Arabidopsis thaliana RWA2 (Protein REDUCED WALL ACETYLATION 2)

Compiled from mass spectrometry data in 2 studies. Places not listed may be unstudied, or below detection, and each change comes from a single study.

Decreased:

ciaf1-1 mutant vs wild type Col-0 [leaves of mature rosette of Arabidopsis thaliana]: 1.3x (n=2)
Cvi-0 vs Col-0, imbibed seeds, monosomal fraction [seeds of Arabidopsis thaliana accession Cvi-0 vs seeds of Arabidopsis thaliana accession Col-0]: 6.2x (n=3)
Cvi-0 vs Col-0, imbibed seeds, polysomal fraction [seeds of Arabidopsis thaliana accession Cvi-0 vs seeds of Arabidopsis thaliana accession Col-0]: 4.9x (n=3)